Chlamydomonas reinhardtii Fungal lipase-type domain-containing protein (CHLRE_09g390615v5)

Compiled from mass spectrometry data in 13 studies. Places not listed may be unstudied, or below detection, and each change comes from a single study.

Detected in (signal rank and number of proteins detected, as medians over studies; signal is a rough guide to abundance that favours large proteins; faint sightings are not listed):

  cultured cells — no. 740 of 2700 (10 studies, middle half 490 to 1100)

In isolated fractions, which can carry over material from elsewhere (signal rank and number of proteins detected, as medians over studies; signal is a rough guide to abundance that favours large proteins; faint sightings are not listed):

  cilia — no. 4 of 1100 (1 study)
  cultured cells, extracellular vesicles — no. 13 of 1400 (1 study)
  cultured cells, cilia — no. 18 of 820 (1 study)

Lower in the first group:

  very low CO2 (24 h) vs high CO2, in wild type — Chlamydomonas reinhardtii CC-4349 cells grown photoautotrophically — 1.6× (n=6)
  CP12 deletion vs wild type, at high CO2 — Chlamydomonas reinhardtii CC-4349 cells grown photoautotrophically — 3× (n=6)